== Amuc_0223, hydroxymethylpyrimidine kinase, Akkermansia muciniphila ==

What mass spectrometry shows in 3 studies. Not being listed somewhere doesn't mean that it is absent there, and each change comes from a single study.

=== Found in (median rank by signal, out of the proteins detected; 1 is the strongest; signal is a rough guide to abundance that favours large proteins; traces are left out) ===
  cultured cells; #500 of 950 (2 studies, 270 to 740)

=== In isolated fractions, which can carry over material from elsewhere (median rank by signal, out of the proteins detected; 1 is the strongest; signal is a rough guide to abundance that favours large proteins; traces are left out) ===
  cultured cells, extracellular vesicles; #110 of 1200 (1 study)

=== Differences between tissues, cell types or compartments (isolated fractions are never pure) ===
  secreted fractions of Akkermansia muciniphila culture medium | extracellular vesicles vs EV-free supernatant | 5.2x higher (n=3)